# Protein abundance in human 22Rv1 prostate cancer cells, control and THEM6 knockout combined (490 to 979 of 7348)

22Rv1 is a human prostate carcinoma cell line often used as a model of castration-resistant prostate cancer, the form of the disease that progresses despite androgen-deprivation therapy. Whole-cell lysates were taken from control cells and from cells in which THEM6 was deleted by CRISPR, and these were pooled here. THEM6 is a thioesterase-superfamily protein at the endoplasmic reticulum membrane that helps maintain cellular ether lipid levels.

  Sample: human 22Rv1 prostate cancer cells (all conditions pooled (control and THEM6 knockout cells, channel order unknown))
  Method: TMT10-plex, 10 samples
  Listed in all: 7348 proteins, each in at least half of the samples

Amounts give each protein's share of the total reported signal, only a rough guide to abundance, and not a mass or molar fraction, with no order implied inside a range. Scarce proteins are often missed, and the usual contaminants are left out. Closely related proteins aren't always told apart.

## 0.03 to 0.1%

| gene | protein |
| --- | --- |
| ABCE1 | ATP-binding cassette sub-family E member 1 |
| ABHD11 | sn-1-specific diacylglycerol lipase ABHD11 |
| ACTN1 | Alpha-actinin-1 |
| AHCTF1 | Protein ELYS |
| AKR7A2/AKR7L | Aflatoxin B1 aldehyde reductase member 2 |
| ANP32B | Acidic leucine-rich nuclear phosphoprotein 32 family member B |
| APEX1 | DNA repair nuclease/redox regulator APEX1 |
| ARHGDIA | Rho GDP-dissociation inhibitor 1 |
| ARPC1B | Actin-related protein 2/3 complex subunit 1B |
| ATP13A1 | Endoplasmic reticulum transmembrane helix translocase |
| ATP5F1C | ATP synthase F(1) complex subunit gamma, mitochondrial |
| ATXN2L | Ataxin-2-like protein |
| BAIAP2 | BAR/IMD domain-containing adapter protein 2 |
| BRF1 | Transcription factor IIIB 90 kDa subunit |
| CAPRIN1 | Caprin-1 |
| CCDC124 | Coiled-coil domain-containing protein 124 |
| CCDC47 | PAT complex subunit CCDC47 |
| CDC37 | Hsp90 co-chaperone Cdc37 |
| CDC42 | Cell division control protein 42 homolog |
| CDC73 | Parafibromin |
| CHCHD3 | MICOS complex subunit MIC19 |
| CHP1 | Calcineurin B homologous protein 1 |
| CLINT1 | Clathrin interactor 1 |
| CNP | 2',3'-cyclic-nucleotide 3'-phosphodiesterase |
| COASY | Bifunctional coenzyme A synthase |
| COX5A | Cytochrome c oxidase subunit 5A, mitochondrial |
| DBN1 | Drebrin |
| DCTN2 | Dynactin subunit 2 |
| DHX30 | ATP-dependent RNA helicase DHX30 |
| DIAPH1 | Protein diaphanous homolog 1 |
| DKC1 | H/ACA ribonucleoprotein complex subunit DKC1 |
| DLAT | Dihydrolipoyllysine-residue acetyltransferase component of pyruvate dehydrogenase complex, mitochondrial |
| DNAJA1 | DnaJ homolog subfamily A member 1 |
| DNAJB1 | DnaJ homolog subfamily B member 1 |
| DNAJC8 | DnaJ homolog subfamily C member 8 |
| DNAJC9 | DnaJ homolog subfamily C member 9 |
| EEF1A2 | Elongation factor 1-alpha 2 |
| EIF3E | Eukaryotic translation initiation factor 3 subunit E |
| EIF3H | Eukaryotic translation initiation factor 3 subunit H |
| ENO2 | Gamma-enolase |
| EPHX1 | Epoxide hydrolase 1 |
| ETF1 | Eukaryotic peptide chain release factor subunit 1 |
| FABP5 | Fatty acid-binding protein 5 |
| FAM120A | Constitutive coactivator of PPAR-gamma-like protein 1 |
| FARSB | Phenylalanine--tRNA ligase beta subunit |
| FAU | Ubiquitin-like FUBI-ribosomal protein eS30 fusion protein |
| FKBP3 | Peptidyl-prolyl cis-trans isomerase FKBP3 |
| FUS | RNA-binding protein FUS |
| FXR1 | RNA-binding protein FXR1 |
| GFM1 | Elongation factor G, mitochondrial |
| GFPT1 | Glutamine--fructose-6-phosphate aminotransferase [isomerizing] 1 |
| GIGYF2 | GRB10-interacting GYF protein 2 |
| H1-0 | Histone H1.0 |
| HADH | Hydroxyacyl-coenzyme A dehydrogenase, mitochondrial |
| HCFC1 | Host cell factor 1 |
| HK1 | Hexokinase-1 |
| HMGB2 | High mobility group protein B2 |
| HNRNPUL2 | Heterogeneous nuclear ribonucleoprotein U-like protein 2 |
| HSD17B12 | Very-long-chain 3-oxoacyl-CoA reductase |
| IDH2 | Isocitrate dehydrogenase [NADP], mitochondrial |
| IGF2R | Cation-independent mannose-6-phosphate receptor |
| IPO9 | Importin-9 |
| KHDRBS1 | KH domain-containing, RNA-binding, signal transduction-associated protein 1 |
| LTA4H | Leukotriene A-4 hydrolase |
| LUC7L3 | Luc7-like protein 3 |
| MAP4 | Microtubule-associated protein 4 |
| MAPK1 | Mitogen-activated protein kinase 1 |
| MARS1 | Methionine--tRNA ligase, cytoplasmic |
| MAT2A | S-adenosylmethionine synthase isoform type-2 |
| MIF | Macrophage migration inhibitory factor |
| MLEC | Malectin |
| MOGS | Mannosyl-oligosaccharide glucosidase |
| MRPL37 | Large ribosomal subunit protein mL37 |
| MVP | Major vault protein |
| MYCBP | c-Myc-binding protein |
| MYO18A | Unconventional myosin-XVIIIa |
| NACA | Nascent polypeptide-associated complex subunit alpha |
| NAPA | Alpha-soluble NSF attachment protein |
| NAT10 | RNA cytidine acetyltransferase |
| NCAPD2 | Condensin complex subunit 1 |
| NCKAP1 | Nck-associated protein 1 |
| NOP58 | Nucleolar protein 58 |
| NUCB1 | Nucleobindin-1 |
| NUCB2 | Nucleobindin-2 |
| NUP133 | Nuclear pore complex protein Nup133 |
| NUP205 | Nuclear pore complex protein Nup205 |
| NUP93 | Nuclear pore complex protein Nup93 |
| OLA1 | Obg-like ATPase 1 |
| PABPC4 | Polyadenylate-binding protein 4 |
| PAFAH1B1 | Platelet-activating factor acetylhydrolase IB subunit beta |
| PBRM1 | Protein polybromo-1 |
| PCBP2 | Poly(rC)-binding protein 2 |
| PCNP | PEST proteolytic signal-containing nuclear protein |
| PDCD11 | Protein RRP5 homolog |
| PDS5A | Sister chromatid cohesion protein PDS5 homolog A |
| PGAM2 | Phosphoglycerate mutase 2 |
| PGM2 | Phosphopentomutase |
| PLAA | Phospholipase A-2-activating protein |
| PLIN3 | Perilipin-3 |
| PLOD3 | Multifunctional procollagen lysine hydroxylase and glycosyltransferase LH3 |
| PNP | Purine nucleoside phosphorylase |
| POLR2A | DNA-directed RNA polymerase II subunit RPB1 |
| POR | NADPH--cytochrome P450 reductase |
| PPIF | Peptidyl-prolyl cis-trans isomerase F, mitochondrial |
| PPP2R1A | Serine/threonine-protein phosphatase 2A 65 kDa regulatory subunit A alpha isoform |
| PRDX5 | Peroxiredoxin-5, mitochondrial |
| PRMT5 | Protein arginine N-methyltransferase 5 |
| PRPF6 | Pre-mRNA-processing factor 6 |
| PSMA1 | Proteasome subunit alpha type-1 |
| PSMB1 | Proteasome subunit beta type-1 |
| PSMC1 | 26S proteasome regulatory subunit 4 |
| PSMC3 | 26S proteasome regulatory subunit 6A |
| PSMC4 | 26S proteasome regulatory subunit 6B |
| PSMC5 | 26S proteasome regulatory subunit 8 |
| PSPC1 | Paraspeckle component 1 |
| QARS1 | Glutamine--tRNA ligase |
| RAB10 | Ras-related protein Rab-10 |
| RAB14 | Ras-related protein Rab-14 |
| RAB2A | Ras-related protein Rab-2A |
| RANBP2 | E3 SUMO-protein ligase RanBP2 |
| RBM3 | RNA-binding protein 3 |
| RCN1 | Reticulocalbin-1 |
| ROCK1 | Rho-associated protein kinase 1 |
| RPL28 | Large ribosomal subunit protein eL28 |
| RPL37 | Large ribosomal subunit protein eL37 |
| RPN2 | Dolichyl-diphosphooligosaccharide--protein glycosyltransferase subunit 2 |
| RPS21 | Small ribosomal subunit protein eS21 |
| RPS5 | Small ribosomal subunit protein uS7 |
| RRP12 | RRP12-like protein |
| RTF1 | RNA polymerase-associated protein RTF1 homolog |
| SARNP | SAP domain-containing ribonucleoprotein |
| SDHB | Succinate dehydrogenase [ubiquinone] iron-sulfur subunit, mitochondrial |
| SEC31A | Protein transport protein Sec31A |
| SEC63 | Translocation protein SEC63 homolog |
| SEPTIN7 | Septin-7 |
| SF3A1 | Splicing factor 3A subunit 1 |
| SH3BGRL3 | SH3 domain-binding glutamic acid-rich-like protein 3 |
| SLC25A1 | Tricarboxylate transport protein, mitochondrial |
| SLC25A13 | Electrogenic aspartate/glutamate antiporter SLC25A13, mitochondrial |
| SLC3A2 | Amino acid transporter heavy chain SLC3A2 |
| SNRPA | U1 small nuclear ribonucleoprotein A |
| SNRPB/SNRPN | Small nuclear ribonucleoprotein-associated proteins B and B' |
| SPCS2 | Signal peptidase complex subunit 2 |
| SPTBN1 | Spectrin beta chain, non-erythrocytic 1 |
| SRP68 | Signal recognition particle subunit SRP68 |
| STT3A | Dolichyl-diphosphooligosaccharide--protein glycosyltransferase subunit STT3A |
| TOMM20 | Mitochondrial import receptor subunit TOM20 homolog |
| TOP2A | DNA topoisomerase 2-alpha |
| TPP2 | Tripeptidyl-peptidase 2 |
| TUBB4B | Tubulin beta-4B chain |
| TXNDC17 | Thioredoxin domain-containing protein 17 |
| TXNL1 | Thioredoxin-like protein 1 |
| U2AF2 | Splicing factor U2AF 65 kDa subunit |
| UBA2 | SUMO-activating enzyme subunit 2 |
| UBTF | Nucleolar transcription factor 1 |
| UQCRC1 | Cytochrome b-c1 complex subunit 1, mitochondrial |
| UTP20 | Small subunit processome component 20 homolog |
| VBP1 | Prefoldin subunit 3 |
| VPS35 | Vacuolar protein sorting-associated protein 35 |
| WBP11 | WW domain-binding protein 11 |
| WDR1 | WD repeat-containing protein 1 |
| WDR11 | WD repeat-containing protein 11 |
| XPO1 | Exportin-1 |
| XPO7 | Exportin-7 |
| YBX1 | Y-box-binding protein 1 |
| YWHAB | 14-3-3 protein beta/alpha |
| ZNF598 | E3 ubiquitin-protein ligase ZNF598 |

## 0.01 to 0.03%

| gene | description |
| --- | --- |
| ABCF2 | ATP-binding cassette sub-family F member 2 |
| ACAD9 | Complex I assembly factor ACAD9, mitochondrial |
| ACADM | Medium-chain specific acyl-CoA dehydrogenase, mitochondrial |
| ACBD3 | Golgi resident protein GCP60 |
| ACO1 | Cytoplasmic aconitate hydratase |
| ADRM1 | Proteasomal ubiquitin receptor ADRM1 |
| AIMP2 | Aminoacyl tRNA synthase complex-interacting multifunctional protein 2 |
| AK2 | Adenylate kinase 2, mitochondrial |
| AKAP9 | A-kinase anchor protein 9 |
| AKR1A1 | Aldo-keto reductase family 1 member A1 |
| ALCAM | CD166 antigen |
| ALDH1L2 | Mitochondrial 10-formyltetrahydrofolate dehydrogenase |
| ALDOC | Fructose-bisphosphate aldolase C |
| ALYREF | THO complex subunit 4 |
| ANXA4 | Annexin A4 |
| ANXA7 | Annexin A7 |
| AP2M1 | AP-2 complex subunit mu |
| AP3D1 | AP-3 complex subunit delta-1 |
| APEH | Acylamino-acid-releasing enzyme |
| ARGLU1 | Arginine and glutamate-rich protein 1 |
| ARPC2 | Actin-related protein 2/3 complex subunit 2 |
| ATL3 | Atlastin-3 |
| ATP2B1 | Plasma membrane calcium-transporting ATPase 1 |
| ATP5F1D | ATP synthase F(1) complex subunit delta, mitochondrial |
| ATP5F1E | ATP synthase F(1) complex subunit epsilon, mitochondrial |
| ATP5MG | ATP synthase F(0) complex subunit g, mitochondrial |
| ATP5PB | ATP synthase peripheral stalk subunit b, mitochondrial |
| ATP5PF | ATP synthase peripheral stalk subunit F6, mitochondrial |
| ATP6V1A | V-type proton ATPase catalytic subunit A |
| ATP6V1C1 | V-type proton ATPase subunit C 1 |
| BOP1 | Ribosome biogenesis protein BOP1 |
| BRI3BP | BRI3-binding protein |
| BZW1 | eIF5-mimic protein 2 |
| C19orf53 | Leydig cell tumor 10 kDa protein homolog |
| CALD1 | Caldesmon |
| CCAR1 | Cell division cycle and apoptosis regulator protein 1 |
| CD46 | Membrane cofactor protein |
| CD9 | CD9 antigen |
| CDCA2 | Cell division cycle-associated protein 2 |
| CDH1 | Cadherin-1 |
| CDK1 | Cyclin-dependent kinase 1 |
| CEBPZ | CCAAT/enhancer-binding protein zeta |
| CENPF | Centromere protein F |
| CHMP2A | Charged multivesicular body protein 2a |
| CIT | Citron Rho-interacting kinase |
| CLNS1A | Methylosome subunit pICln |
| CLPX | ATP-dependent clpX-like chaperone, mitochondrial |
| CLUH | Clustered mitochondria protein homolog |
| COPE | Coatomer subunit epsilon |
| COPS2 | COP9 signalosome complex subunit 2 |
| COPS5 | COP9 signalosome complex subunit 5 |
| CORO1B | Coronin-1B |
| COX6B1 | Cytochrome c oxidase subunit 6B1 |
| CPSF6 | Cleavage and polyadenylation specificity factor subunit 6 |
| CPSF7 | Cleavage and polyadenylation specificity factor subunit 7 |
| CPT2 | Carnitine O-palmitoyltransferase 2, mitochondrial |
| CRIP1 | Cysteine-rich protein 1 |
| CRNKL1 | Crooked neck-like protein 1 |
| CROCC | Rootletin |
| CTR9 | RNA polymerase-associated protein CTR9 homolog |
| CUL3 | Cullin-3 |
| CUL4A | Cullin-4A |
| CUL5 | Cullin-5 |
| CYC1 | Cytochrome c1, heme protein, mitochondrial |
| CYP51A1 | Lanosterol 14-alpha demethylase |
| DARS2 | Aspartate--tRNA ligase, mitochondrial |
| DCTN1 | Dynactin subunit 1 |
| DCTPP1 | dCTP pyrophosphatase 1 |
| DDX18 | ATP-dependent RNA helicase DDX18 |
| DDX27 | Probable ATP-dependent RNA helicase DDX27 |
| DDX3X | ATP-dependent RNA helicase DDX3X |
| DECR1 | 2,4-dienoyl-CoA reductase [(3E)-enoyl-CoA-producing], mitochondrial |
| DHFR | Dihydrofolate reductase |
| DIDO1 | Death-inducer obliterator 1 |
| DNAJC11 | DnaJ homolog subfamily C member 11 |
| DNAJC13 | DnaJ homolog subfamily C member 13 |
| DNAJC7 | DnaJ homolog subfamily C member 7 |
| DOCK7 | Dedicator of cytokinesis protein 7 |
| DPYSL2 | Dihydropyrimidinase-related protein 2 |
| DSG2 | Desmoglein-2 |
| DYNC1I2 | Cytoplasmic dynein 1 intermediate chain 2 |
| DYNC1LI1 | Cytoplasmic dynein 1 light intermediate chain 1 |
| DYNLL1 | Dynein light chain 1, cytoplasmic |
| EBNA1BP2 | Probable rRNA-processing protein EBP2 |
| EFTUD2 | 116 kDa U5 small nuclear ribonucleoprotein component |
| EIF2A | Eukaryotic translation initiation factor 2A |
| EIF2S2 | Eukaryotic translation initiation factor 2 subunit 2 |
| EIF3D | Eukaryotic translation initiation factor 3 subunit D |
| EIF3K | Eukaryotic translation initiation factor 3 subunit K |
| EIF4G3 | Eukaryotic translation initiation factor 4 gamma 3 |
| EIF6 | Eukaryotic translation initiation factor 6 |
| ELAVL1 | ELAV-like protein 1 |
| ELOB | Elongin-B |
| ENSA | Alpha-endosulfine |
| EPS15L1 | Epidermal growth factor receptor substrate 15-like 1 |
| EPS8L2 | Epidermal growth factor receptor kinase substrate 8-like protein 2 |
| ERLIN2 | Erlin-2 |
| ETFA | Electron transfer flavoprotein subunit alpha, mitochondrial |
| FAF1 | FAS-associated factor 1 |
| FARSA | Phenylalanine--tRNA ligase alpha subunit |
| FEN1 | Flap endonuclease 1 |
| FLOT2 | Flotillin-2 |
| FTSJ3 | pre-rRNA 2'-O-ribose RNA methyltransferase FTSJ3 |
| FUBP3 | Far upstream element-binding protein 3 |
| FXR2 | RNA-binding protein FXR2 |
| G3BP1 | Ras GTPase-activating protein-binding protein 1 |
| GAA | Lysosomal alpha-glucosidase |
| GAK | Cyclin-G-associated kinase |
| GATD3 | Glutamine amidotransferase-like class 1 domain-containing protein 3, mitochondrial |
| GBA1 | Lysosomal acid glucosylceramidase |
| GDI1 | Rab GDP dissociation inhibitor alpha |
| GEMIN5 | Gem-associated protein 5 |
| GGH | Gamma-glutamyl hydrolase |
| GLRX3 | Glutaredoxin-3 |
| GLUD1/GLUD2 | Glutamate dehydrogenase 1, mitochondrial |
| GOLGA2 | Golgin subfamily A member 2 |
| GOLGA4 | Golgin subfamily A member 4 |
| GRHPR | Glyoxylate reductase/hydroxypyruvate reductase |
| GRPEL1 | GrpE protein homolog 1, mitochondrial |
| GTF3C1 | General transcription factor 3C polypeptide 1 |
| GTPBP4 | GTP-binding protein 4 |
| H1-2 | Histone H1.2 |
| H1-4 | Histone H1.4 |
| HDAC2 | Histone deacetylase 2 |
| HECTD1 | E3 ubiquitin-protein ligase HECTD1 |
| HEXB | Beta-hexosaminidase subunit beta |
| HINT1 | Adenosine 5'-monophosphoramidase HINT1 |
| HMBS | Porphobilinogen deaminase |
| HMGN5 | High mobility group nucleosome-binding domain-containing protein 5 |
| HMMR | Hyaluronan mediated motility receptor |
| HOOK1 | Protein Hook homolog 1 |
| HSD17B10 | 3-hydroxyacyl-CoA dehydrogenase type-2 |
| HSDL2 | Hydroxysteroid dehydrogenase-like protein 2 |
| IARS2 | Isoleucine--tRNA ligase, mitochondrial |
| IGF2BP3 | Insulin-like growth factor 2 mRNA-binding protein 3 |
| IK | Protein Red |
| IPO5 | Importin-5 |
| IPO7 | Importin-7 |
| IVD | Isovaleryl-CoA dehydrogenase, mitochondrial |
| JUP | Junction plakoglobin |
| KARS1 | Lysine--tRNA ligase |
| KIF4A | Chromosome-associated kinesin KIF4A |
| KLC2 | Kinesin light chain 2 |
| KNTC1 | Kinetochore-associated protein 1 |
| LAP3 | Cytosol aminopeptidase |
| LARP4B | La-related protein 4B |
| LARS1 | Leucine--tRNA ligase, cytoplasmic |
| LASP1 | LIM and SH3 domain protein 1 |
| LYRM7 | Complex III assembly factor LYRM7 |
| MAD1L1 | Mitotic spindle assembly checkpoint protein MAD1 |
| MAGOHB/MAGOH | Protein mago nashi homolog 2 |
| MAPRE1 | Microtubule-associated protein RP/EB family member 1 |
| MARCKSL1 | MARCKS-related protein |
| MCCC2 | Methylcrotonoyl-CoA carboxylase beta chain, mitochondrial |
| MCM5 | DNA replication licensing factor MCM5 |
| MEPCE | 7SK snRNA methylphosphate capping enzyme |
| MPHOSPH10 | U3 small nucleolar ribonucleoprotein protein MPP10 |
| MRPL12 | Large ribosomal subunit protein bL12m |
| MRPL15 | Large ribosomal subunit protein uL15m |
| MRPL19 | Large ribosomal subunit protein bL19m |
| MRPL46 | Large ribosomal subunit protein mL46 |
| MRPS27 | Small ribosomal subunit protein mS27 |
| MRPS34 | Small ribosomal subunit protein mS34 |
| MT-CO2 | Cytochrome c oxidase subunit 2 |
| MTAP | S-methyl-5'-thioadenosine phosphorylase |
| MTCH2 | Mitochondrial carrier homolog 2 |
| MTHFD1L | Monofunctional C1-tetrahydrofolate synthase, mitochondrial |
| MTREX | Exosome RNA helicase MTR4 |
| MYH10 | Myosin-10 |
| MYL6 | Myosin light polypeptide 6 |
| NAP1L1 | Nucleosome assembly protein 1-like 1 |
| NAPG | Gamma-soluble NSF attachment protein |
| NAPRT | Nicotinate phosphoribosyltransferase |
| NCAM2 | Neural cell adhesion molecule 2 |
| NDUFA9 | NADH dehydrogenase [ubiquinone] 1 alpha subcomplex subunit 9, mitochondrial |
| NDUFV1 | NADH dehydrogenase [ubiquinone] flavoprotein 1, mitochondrial |
| NOC2L | Nucleolar complex protein 2 homolog |
| NRDC | Nardilysin |
| NSUN2 | RNA cytosine C(5)-methyltransferase NSUN2 |
| NUDT21 | Cleavage and polyadenylation specificity factor subunit 5 |
| NUP153 | Nuclear pore complex protein Nup153 |
| NUP155 | Nuclear pore complex protein Nup155 |
| NUP98 | Nuclear pore complex protein Nup98-Nup96 |
| OGA | Protein O-GlcNAcase |
| OGDH | 2-oxoglutarate dehydrogenase complex component E1 |
| OPLAH | 5-oxoprolinase |
| OXCT1 | Succinyl-CoA:3-ketoacid coenzyme A transferase 1, mitochondrial |
| OXSR1 | Serine/threonine-protein kinase OSR1 |
| PAF1 | RNA polymerase II-associated factor 1 homolog |
| PAFAH1B3 | Platelet-activating factor acetylhydrolase IB subunit alpha1 |
| PCMT1 | Protein-L-isoaspartate(D-aspartate) O-methyltransferase |
| PDCD5 | Programmed cell death protein 5 |
| PDHA1 | Pyruvate dehydrogenase E1 component subunit alpha, somatic form, mitochondrial |
| PDHX | Pyruvate dehydrogenase protein X component, mitochondrial |
| PDLIM5 | PDZ and LIM domain protein 5 |
| PDXDC1 | Pyridoxal-dependent decarboxylase domain-containing protein 1 |
| PFAS | Phosphoribosylformylglycinamidine synthase |
| PFDN1 | Prefoldin subunit 1 |
| PFDN4 | Prefoldin subunit 4 |
| PHIP | PH-interacting protein |
| PITPNA | Phosphatidylinositol transfer protein alpha isoform |
| PMPCA | Mitochondrial-processing peptidase subunit alpha |
| POLD1 | DNA polymerase delta catalytic subunit |
| POLR2B | DNA-directed RNA polymerase II subunit RPB2 |
| POLR2H | DNA-directed RNA polymerases I, II, and III subunit RPABC3 |
| PPA2 | Inorganic pyrophosphatase 2, mitochondrial |
| PPAT | Amidophosphoribosyltransferase |
| PPID | Peptidyl-prolyl cis-trans isomerase D |
| PPIL4 | Peptidyl-prolyl cis-trans isomerase-like 4 |
| PPP1R12A | Protein phosphatase 1 regulatory subunit 12A |
| PPP1R7 | Protein phosphatase 1 regulatory subunit 7 |
| PPP3CA | Protein phosphatase 3 catalytic subunit alpha |
| PRPF19 | Pre-mRNA-processing factor 19 |
| PRPF3 | U4/U6 small nuclear ribonucleoprotein Prp3 |
| PRPF31 | U4/U6 small nuclear ribonucleoprotein Prp31 |
| PRPF40A | Pre-mRNA-processing factor 40 homolog A |
| PRRC2A | Protein PRRC2A |
| PSMB7 | Proteasome subunit beta type-7 |
| PSMD10 | 26S proteasome non-ATPase regulatory subunit 10 |
| PSMD5 | 26S proteasome non-ATPase regulatory subunit 5 |
| PSME3 | Proteasome activator complex subunit 3 |
| PTGES2 | Prostaglandin E synthase 2 |
| PTGES3 | Prostaglandin E synthase 3 |
| PTPN1 | Tyrosine-protein phosphatase non-receptor type 1 |
| PTPN11 | Tyrosine-protein phosphatase non-receptor type 11 |
| PUS7 | Pseudouridylate synthase 7 homolog |
| RAB1B/RAB1C | Ras-related protein Rab-1B |
| RALGAPA1 | Ral GTPase-activating protein subunit alpha-1 |
| RBM12B | RNA-binding protein 12B |
| RBM28 | RNA-binding protein 28 |
| RBM39 | RNA-binding protein 39 |
| RCC2 | Protein RCC2 |
| RDX | Radixin |
| RECQL | ATP-dependent DNA helicase Q1 |
| RFC4 | Replication factor C subunit 4 |
| RNF20 | E3 ubiquitin-protein ligase BRE1A |
| RNF40 | E3 ubiquitin-protein ligase BRE1B |
| RNH1 | Ribonuclease inhibitor |
| ROCK2 | Rho-associated protein kinase 2 |
| RPAP3 | RNA polymerase II-associated protein 3 |
| RPF2 | Ribosome production factor 2 homolog |
| RPL14 | Large ribosomal subunit protein eL14 |
| RPL22 | Large ribosomal subunit protein eL22 |
| RPL27A | Large ribosomal subunit protein uL15 |
| RPRD1B | Regulation of nuclear pre-mRNA domain-containing protein 1B |
| RPS12 | Small ribosomal subunit protein eS12 |
| RRP9 | U3 small nucleolar RNA-interacting protein 2 |
| RRS1 | Ribosome biogenesis regulatory protein homolog |
| RTRAF | RNA transcription, translation and transport factor protein |
| RUFY1 | RUN and FYVE domain-containing protein 1 |
| SACM1L | Phosphatidylinositol-3-phosphatase SAC1 |
| SAP18 | Histone deacetylase complex subunit SAP18 |
| SART1 | U4/U6.U5 tri-snRNP-associated protein 1 |
| SART3 | Spliceosome associated factor 3, U4/U6 recycling protein |
| SCFD1 | Sec1 family domain-containing protein 1 |
| SDF4 | 45 kDa calcium-binding protein |
| SDHA | Succinate dehydrogenase [ubiquinone] flavoprotein subunit, mitochondrial |
| SEC23B | Protein transport protein Sec23B |
| SEC23IP | SEC23-interacting protein |
| SEPTIN2 | Septin-2 |
| SF3A3 | Splicing factor 3A subunit 3 |
| SIN3A | Paired amphipathic helix protein Sin3a |
| SLC25A11 | Mitochondrial 2-oxoglutarate/malate carrier protein |
| SLC25A6 | ADP/ATP translocase 3 |
| SLK | STE20-like serine/threonine-protein kinase |
| SMAP | Small acidic protein |
| SMU1 | WD40 repeat-containing protein SMU1 |
| SNRPA1 | U2 small nuclear ribonucleoprotein A' |
| SNW1 | SNW domain-containing protein 1 |
| SNX1 | Sorting nexin-1 |
| SNX5 | Sorting nexin-5 |
| SNX6 | Sorting nexin-6 |
| SOD2 | Superoxide dismutase [Mn], mitochondrial |
| SRP14 | Signal recognition particle 14 kDa protein |
| SRP54 | Signal recognition particle subunit SRP54 |
| SRP72 | Signal recognition particle subunit SRP72 |
| SRPRB | Signal recognition particle receptor subunit beta |
| SRSF11 | Serine/arginine-rich splicing factor 11 |
| SRSF5 | Serine/arginine-rich splicing factor 5 |
| SRSF7 | Serine/arginine-rich splicing factor 7 |
| SSR3 | Translocon-associated protein subunit gamma |
| ST13/ST13P4 | Hsc70-interacting protein |
| SUB1 | Activated RNA polymerase II transcriptional coactivator p15 |
| SUCLA2 | Succinate--CoA ligase [ADP-forming] subunit beta, mitochondrial |
| SYNE2 | Nesprin-2 |
| TBRG4 | FAST kinase domain-containing protein 4 |
| TCERG1 | Transcription elongation regulator 1 |
| THOC2 | THO complex subunit 2 |
| THOP1 | Thimet oligopeptidase |
| TJP1 | Tight junction protein 1 |
| TJP2 | Tight junction protein 2 |
| TKFC | Triokinase/FMN cyclase |
| TP53BP1 | TP53-binding protein 1 |
| TRIM25 | E3 ubiquitin/ISG15 ligase TRIM25 |
| TRIP11 | Thyroid receptor-interacting protein 11 |
| TRMT10C | tRNA methyltransferase 10 homolog C |
| TRMT5 | tRNA (guanine(37)-N(1))-methyltransferase |
| TRMT6 | tRNA (adenine(58)-N(1))-methyltransferase non-catalytic subunit TRM6 |
| TWF1 | Twinfilin-1 |
| UBAP2 | Ubiquitin-associated protein 2 |
| UBAP2L | Ubiquitin-associated protein 2-like |
| UBE2M | NEDD8-conjugating enzyme Ubc12 |
| UBR5 | E3 ubiquitin-protein ligase UBR5 |
| UGGT1 | UDP-glucose:glycoprotein glucosyltransferase 1 |
| UGP2 | UTP--glucose-1-phosphate uridylyltransferase |
| UMPS | Uridine 5'-monophosphate synthase |
| UNC13B | Protein unc-13 homolog B |
| UPF1 | Regulator of nonsense transcripts 1 |
| USP10 | Ubiquitin carboxyl-terminal hydrolase 10 |
| USP39 | Ubiquitin carboxyl-terminal hydrolase 39 |
| USP7 | Ubiquitin carboxyl-terminal hydrolase 7 |
| VAPA | Vesicle-associated membrane protein-associated protein A |
| VTA1 | Vacuolar protein sorting-associated protein VTA1 homolog |
| XAB2 | Pre-mRNA-splicing factor SYF1 |
| XPNPEP1 | Xaa-Pro aminopeptidase 1 |
| XRN2 | 5'-3' exoribonuclease 2 |
| YLPM1 | YLP motif-containing protein 1 |
| YWHAH | 14-3-3 protein eta |
| ZC3H11A | Zinc finger CCCH domain-containing protein 11A |
| ZC3H15 | Zinc finger CCCH domain-containing protein 15 |
| ZC3HAV1 | Zinc finger CCCH-type antiviral protein 1 |
| ZMPSTE24 | CAAX prenyl protease 1 homolog |
| ZNF638 | Zinc finger protein 638 |